## ATF7IP, Activating transcription factor 7-interacting protein 1, Homo sapiens [Q6VMQ6] (entries 1 to 235 of 470)

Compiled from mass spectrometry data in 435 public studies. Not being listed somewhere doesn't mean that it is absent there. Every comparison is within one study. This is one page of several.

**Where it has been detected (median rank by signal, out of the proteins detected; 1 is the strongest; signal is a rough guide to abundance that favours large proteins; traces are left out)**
iPSC-derived neural cells: no. 1100 of 8300 (1 study)
KBM-7 cells: no. 1000 of 7500 (1 study)
embryoid bodies: no. 1200 of 7200 (1 study)
naive pluripotent stem cells: no. 1000 of 4300 (1 study)
embryonic stem cells: no. 1400 of 7200 (5 studies, 1200 to 2400)
OV81.2 cells: no. 1400 of 7200 (1 study)
cultured breast cell line: no. 1400 of 6900 (1 study)
NALM-6 cells: no. 1600 of 8100 (1 study)
Mast97 cells: no. 1600 of 8700 (1 study)
MAST109 cells: no. 1600 of 8700 (1 study)
iPSC-derived neuronal cells: no. 1600 of 7600 (1 study)
iPSC-derived retinal pigment epithelium: no. 1600 of 7600 (1 study)
OCI-Ly1 cells: no. 1800 of 7900 (1 study)
KCNR cells: no. 1900 of 8700 (1 study)
OV231 cells: no. 1800 of 7200 (1 study)
Flp-In T-REx 293 cells: no. 1900 of 8300 (1 study)
Merkel cell carcinoma xenograft tumor (Homo sapiens with Mus musculus): no. 2200 of 11000 (1 study)
NT2-D1 cells: no. 1700 of 4800 (1 study)
NCI-H929 cells: no. 2200 of 8500 (1 study)
SCC13 cells: no. 1700 of 4400 (1 study)
neural stem cells: no. 2400 of 8400 (2 studies, 1800 to 3000)
trophectoderm-like cells: no. 2400 of 8600 (1 study)
induced pluripotent stem cells: no. 2300 of 7700 (15 studies, middle half 1800 to 3200)
stem cell-derived cerebral organoids: no. 2100 of 5600 (1 study)
OVCAR-3 cells: no. 2600 of 8700 (2 studies, 600 to 4600)
H9 embryonic stem cells: no. 1900 of 4600 (1 study)
umbilical vein endothelial cells: no. 2300 of 6500 (1 study)
Kasumi-1 cells: no. 1900 of 4200 (1 study)
melanoma cells: no. 2500 of 7400 (1 study)
Ramos cells: no. 2400 of 6800 (1 study)
LP-1 cells: no. 2700 of 8100 (1 study)
LM2 cells: no. 2600 of 7400 (1 study)
RC-K8 cells: no. 2600 of 7800 (1 study)
N/TERT-1 keratinocytes: no. 2500 of 6900 (1 study)
mammary xenograft tumor (Homo sapiens with Mus musculus): no. 2700 of 8100 (1 study)
OPM-2 cells: no. 2700 of 8100 (1 study)
cerebral organoids: no. 2500 of 6800 (5 studies, 1800 to 5400)
GSC456 glioblastoma stem cells: no. 2600 of 7000 (1 study)
HFFF-TERT fibroblasts (Homo sapiens with human cytomegalovirus): no. 2600 of 7300 (1 study)
BeWo b30 cells: no. 2000 of 4000 (1 study)
lymphoma cell lines: no. 3000 of 9100 (1 study)
lentoid bodies: no. 3000 of 8700 (1 study)
Caco-2 cells: no. 2700 of 7100 (2 studies, 890 to 4600)
Ishikawa cells: no. 2700 of 6800 (1 study)
MIA PaCa-2 cells: no. 2600 of 6500 (6 studies, 2200 to 3400)
HFFF-TERT fibroblasts (Homo sapiens with Human betaherpesvirus 5): no. 2800 of 7000 (2 studies, 2300 to 3200)
induced neurons: no. 3000 of 7800 (2 studies, 2000 to 3900)
KYSE-270 cells: no. 3000 of 8300 (1 study)
brain organoids (Homo sapiens with Oropouche virus): no. 2400 of 5200 (1 study)
pleura: no. 2500 of 5500 (1 study)
kidney organoids: no. 2000 of 3500 (1 study)
dermal lymphatic endothelial cells: no. 2300 of 4600 (1 study)
NT2 cells: no. 2700 of 6100 (2 studies, 1200 to 4200)
MEL202 R625G-DEG cells: no. 3100 of 7900 (1 study)
peripheral blood mononuclear cells: no. 2700 of 5900 (3 studies, 2600 to 3700)
JJN-3 cells: no. 3200 of 8400 (1 study)
tumor: no. 2800 of 6200 (1 study)
iPS cells: no. 2300 of 4300 (3 studies, 1900 to 3400)
1321N1 cells: no. 3700 of 11000 (1 study)
MelJuSo cells: no. 2900 of 6700 (1 study)
MDA-MB-231-LM2 cells: no. 2700 of 5600 (1 study)
glioma stem cells: no. 3300 of 8500 (2 studies, 2100 to 4500)
U937 cells: no. 3100 of 7300 (1 study)
A375 cells: no. 2900 of 6200 (9 studies, middle half 2500 to 3000)
KMS-34 cells: no. 2500 of 4700 (1 study)
MD55A3 cells: no. 3200 of 7700 (1 study)
HEK293A cells: no. 2400 of 4400 (1 study)
pluripotent stem cells: no. 2800 of 5600 (1 study)
MEG-01 cells: no. 3200 of 7400 (1 study)
urothelial cells: no. 3200 of 7500 (1 study)
urothelial cells (Homo sapiens with BK polyomavirus): no. 3200 of 7500 (1 study)
BT-20 cells: no. 3400 of 8100 (1 study)
HEK293 Flp-In cells: no. 3400 of 8400 (1 study)
luminal progenitor cells: no. 2900 of 5800 (1 study)
DKFZ-BT40 cells: no. 2800 of 5600 (1 study)
breast tumor: no. 2600 of 4600 (1 study)
MDA-MB-231 cells: no. 3000 of 6400 (9 studies, middle half 2800 to 5200)
BT-549 cells: no. 3000 of 6100 (2 studies, 2800 to 3100)
SK-BR-3 cells: no. 2900 of 5700 (2 studies, 2500 to 3300)
mesangial cells: no. 3200 of 6800 (1 study)
SUM159PT cells: no. 3000 of 6000 (4 studies, 2800 to 3500)
H441 cells: no. 3400 of 7700 (2 studies, 2600 to 4200)
spleen: no. 2200 of 3200 (1 study)
RKO cells: no. 3300 of 7000 (3 studies, 3300 to 4400)
HEK293 cells: no. 3300 of 7100 (30 studies, middle half 2800 to 3800)
BE(2)-C cells: no. 3400 of 7400 (1 study)
MNT-1 cells: no. 3000 of 5800 (2 studies, 2400 to 3600)
chronic lymphocytic leukemia cells: no. 2500 of 4000 (2 studies, 2400 to 2600)
hepatocyte-like cells: no. 2300 of 3300 (1 study)
MM.1S cells: no. 3300 of 7000 (3 studies, 3000 to 3500)
BT40 cells: no. 2700 of 4600 (1 study)
HT-29 cells: no. 3800 of 9100 (3 studies, 2400 to 4200)
metastatic pancreatic ductal adenocarcinoma tumor: no. 3300 of 7000 (1 study)
THP-1 cells: no. 3100 of 6000 (7 studies, 1600 to 4300)
CD34+ hematopoietic stem/progenitor cells: no. 3300 of 7000 (1 study)
HFFF-TERT fibroblasts: no. 3300 of 6900 (2 studies, 2900 to 3700)
medulloblastoma: no. 3500 of 7700 (2 studies, 2900 to 4200)
HaCaT cells: no. 3700 of 8400 (3 studies, 3100 to 4100)
hematopoietic stem cells: no. 2400 of 3500 (1 study)
MCF-7 cells: no. 3300 of 6600 (15 studies, middle half 2500 to 3900)
DLD-1 cells: no. 3200 of 6100 (2 studies, 1700 to 4600)
hESC-derived organoids: no. 3400 of 7200 (1 study)
HaCaT cells (Homo sapiens with Human alphaherpesvirus 1): no. 3100 of 5800 (1 study)
HFFF-TERT fibroblasts (Homo sapiens with Vaccinia virus): no. 3400 of 6900 (2 studies, 2900 to 3900)
Flp-In 293 cells: no. 3600 of 7700 (1 study)
PEO1 cells: no. 3300 of 6300 (1 study)
memory T cells: no. 3100 of 5500 (1 study)
BT-474 cells: no. 3200 of 5800 (4 studies, 2800 to 4000)
T-REx-293 cells: no. 3500 of 7100 (2 studies, 2500 to 4500)
NB1 cells: no. 3800 of 8300 (2 studies, 3400 to 4300)
OVCAR-8 cells: no. 3400 of 6600 (1 study)
NCI-H292 cells: no. 3300 of 6000 (1 study)
HEK293T cells: no. 3400 of 6400 (23 studies, middle half 2800 to 3900)
IMR-90 cells: no. 3900 of 8500 (1 study)
skin fibroblasts: no. 3400 of 6500 (2 studies, 2700 to 4100)
fibroblasts (Homo sapiens with human cytomegalovirus): no. 3500 of 6600 (1 study)
renal proximal tubular epithelial cells: no. 3700 of 7500 (1 study)
SU.86.86 cells: no. 3800 of 7900 (1 study)
Panc 10.05 cells: no. 3200 of 5500 (1 study)
MDA-MB-468 cells: no. 3500 of 6700 (3 studies, 2800 to 3900)
SW480 cells: no. 3800 of 7900 (5 studies, 2800 to 5900)
QBI-293 cells: no. 3600 of 7000 (1 study)
HL-60 cells: no. 3200 of 5600 (2 studies, 2800 to 3700)
TEX cells: no. 3500 of 6800 (1 study)
HCCLM3 cells: no. 3300 of 5800 (1 study)
iPSC-derived cardiomyocyte differentiation culture: no. 2800 of 4400 (1 study)
T24 cells: no. 3800 of 7700 (2 studies, 3300 to 4300)
K029A cells: no. 3500 of 6600 (1 study)
HAP1 cells: no. 3700 of 7100 (9 studies, middle half 3400 to 3900)
SW620 cells: no. 3700 of 7200 (2 studies, 3100 to 4300)
TIG-3 cells: no. 3600 of 6700 (1 study)
neural progenitor cells: no. 3700 of 7300 (3 studies, 1600 to 4100)
ovarian clear cell carcinoma cells: no. 3400 of 6100 (1 study)
cortical organoids: no. 3100 of 4800 (1 study)
DKFZ-BT66 cells: no. 3300 of 5700 (1 study)
iPSC-derived neurons: no. 3700 of 6900 (5 studies, 1400 to 5400)
2-cell embryo: no. 3400 of 6100 (1 study)
renal proximal tubular epithelial cells (Homo sapiens with BK polyomavirus): no. 3800 of 7500 (1 study)
peripheral blood leukemia cells: no. 3300 of 5500 (1 study)
iPSC-derived midbrain progenitor cells: no. 3600 of 6700 (1 study)
endothelial colony forming cells: no. 4100 of 8300 (1 study)
D283 Med cells: no. 4400 of 9600 (1 study)
Huh7 cells: no. 3900 of 7500 (6 studies, 2700 to 4600)
LS180 cells: no. 4700 of 11000 (1 study)
AML cells: no. 3300 of 5400 (2 studies, 3100 to 3500)
SK-N-BE(2) cells (Homo sapiens with Human alphaherpesvirus 3): no. 3400 of 5600 (1 study)
T47D cells: no. 3200 of 5200 (2 studies, 2900 to 3600)
SK-MEL-147 cells: no. 4000 of 8000 (1 study)
dermal microvascular endothelial cells: no. 3600 of 6500 (1 study)
HCT116 cells: no. 3700 of 6700 (13 studies, middle half 2900 to 4000)
peripheral blood AML blasts: no. 3400 of 5500 (1 study)
aortic endothelial cells: no. 4300 of 8600 (1 study)
COR-L24 cells: no. 4200 of 8500 (1 study)
cancer cell lines: no. 3700 of 6600 (1 study)
U2OS cells: no. 4100 of 8000 (5 studies, 3300 to 5900)
MCF7 and T47D cells: no. 4000 of 7400 (1 study)
OCI-AML2 cells: no. 3100 of 4400 (1 study)
giant cell tumor of bone cells: no. 3900 of 7000 (1 study)
A431 cells: no. 4100 of 8000 (2 studies, 3600 to 4600)
brain endothelial cells: no. 4300 of 8500 (1 study)
A673 cells: no. 3600 of 5900 (2 studies, 3100 to 4100)
MOLT-4 cells: no. 3500 of 5600 (2 studies, 2900 to 4000)
ovarian tumor: no. 4200 of 8100 (2 studies, 3500 to 5000)
SW1990 cells: no. 3900 of 7000 (1 study)
medulloblastoma tumor: no. 4300 of 8300 (1 study)
LS1034 cells: no. 4200 of 7900 (1 study)
ARPE-19 cells: no. 4300 of 8300 (1 study)
EGI-1 cells: no. 3600 of 5800 (1 study)
neurons: no. 3600 of 5800 (1 study)
naive T cells: no. 3500 of 5400 (1 study)
double-positive cells: no. 3600 of 5800 (1 study)
KM12 cells: no. 3900 of 6700 (1 study)
lung endothelial cells: no. 4400 of 8500 (1 study)
SEM cells: no. 4300 of 8100 (1 study)
TT cells: no. 4300 of 8100 (1 study)
iPSC-derived endothelial cells: no. 3900 of 6700 (1 study)
retinal pigment epithelium: no. 4000 of 7100 (1 study)
A549 cells: no. 4300 of 8000 (10 studies, middle half 3400 to 4800)
BLM cells: no. 4200 of 7700 (1 study)
gastric cancer cell lines: no. 4200 of 7500 (1 study)
THP-1 macrophages: no. 3800 of 6300 (2 studies, 3700 to 4000)
choroid plexus organoids: no. 3800 of 6300 (1 study)
Ewing sarcoma cells: no. 4100 of 7300 (1 study)
HUVEC: no. 4500 of 8500 (3 studies, 3600 to 4500)
fibroblasts (Homo sapiens with Human betaherpesvirus 5): no. 4000 of 6900 (1 study)
colon cancer cells: no. 3800 of 6100 (1 study)
HT-1080 cells: no. 4500 of 8500 (2 studies, 4200 to 4700)
kidney endothelial cells: no. 4500 of 8500 (1 study)
SK-MEL-28 cells: no. 5100 of 11000 (1 study)
iPSC-derived astrocytes: no. 4000 of 6900 (2 studies, 3500 to 4500)
SNU-C5 cells: no. 4300 of 8000 (1 study)
osteosarcoma cells: no. 4100 of 7100 (1 study)
SK-N-BE(2) cells: no. 4000 of 6600 (2 studies, 3400 to 4500)
SNU-C5 cells (Homo sapiens with Escherichia coli): no. 4700 of 9100 (1 study)
testis: no. 3700 of 5700 (1 study)
SH-SY5Y cells: no. 4600 of 8600 (8 studies, middle half 2900 to 4800)
foreskin fibroblasts: no. 4200 of 7200 (1 study)
iPSC-derived dopaminergic neurons: no. 4600 of 8800 (1 study)
breast: no. 4200 of 7300 (1 study)
DAOY cells: no. 4200 of 7000 (1 study)
HMC3 cells: no. 4500 of 8100 (2 studies, 4100 to 4900)
pericytes (Homo sapiens with Severe acute respiratory syndrome coronavirus 2): no. 4000 of 6500 (1 study)
bone marrow mesenchymal stem cells: no. 4200 of 7100 (1 study)
Huh7 cells (Homo sapiens with MERS coronavirus): no. 4200 of 6900 (1 study)
SCaBER cells: no. 3700 of 5400 (1 study)
THP-1 macrophages (Homo sapiens with Vaccinia virus): no. 4300 of 7200 (1 study)
osteoblasts: no. 4300 of 7100 (1 study)
MCF10A cells: no. 4200 of 6800 (4 studies, 3300 to 4900)
valve interstitial cells: no. 4400 of 7600 (1 study)
AsPC-1 cells: no. 4200 of 6700 (1 study)
prostate cancer cells: no. 5000 of 9600 (1 study)
LPS141 cells: no. 4200 of 6600 (1 study)
KM12L4a cells: no. 3800 of 5600 (1 study)
cardiac endothelial cells: no. 4700 of 8400 (1 study)
liver sinusoidal endothelial cells: no. 4200 of 6800 (1 study)
mobilized peripheral blood CD34+ cells: no. 4700 of 8300 (1 study)
blood outgrowth endothelial cells: no. 4700 of 8300 (1 study)
Calu-3 cells (Homo sapiens with Severe acute respiratory syndrome coronavirus 2): no. 4500 of 7400 (3 studies, 4100 to 4600)
glioblastoma cells: no. 4800 of 8700 (2 studies, 3700 to 5900)
Huh7 cells (Homo sapiens with Severe acute respiratory syndrome coronavirus 2): no. 4500 of 7600 (1 study)
cultured cancer cells: no. 4700 of 8300 (1 study)
pericytes (Homo sapiens with Human immunodeficiency virus 1 with Severe acute respiratory syndrome coronavirus 2): no. 4200 of 6500 (1 study)
mesenchymal stem cells: no. 4500 of 7500 (1 study)
cholangiocytes: no. 4500 of 7500 (1 study)
colorectal cancer organoids: no. 4100 of 6200 (1 study)
293T cells (Homo sapiens with Severe acute respiratory syndrome coronavirus 2): no. 4600 of 7600 (1 study)
293T cells: no. 4600 of 7600 (1 study)
liver endothelial cells: no. 4900 of 8400 (1 study)
BJ-5ta cells: no. 4200 of 6400 (1 study)
MV4-11 cells: no. 4500 of 7400 (3 studies, 2800 to 5100)
H460 cells: no. 4300 of 6500 (1 study)
cancer-associated fibroblasts: no. 4300 of 6400 (1 study)
Calu-3 cells: no. 4600 of 7400 (2 studies)
Caco-2 cells (Homo sapiens with Severe acute respiratory syndrome coronavirus 2): no. 4600 of 7400 (1 study)
U1 cells (Homo sapiens with Human immunodeficiency virus 1): no. 4300 of 6400 (1 study)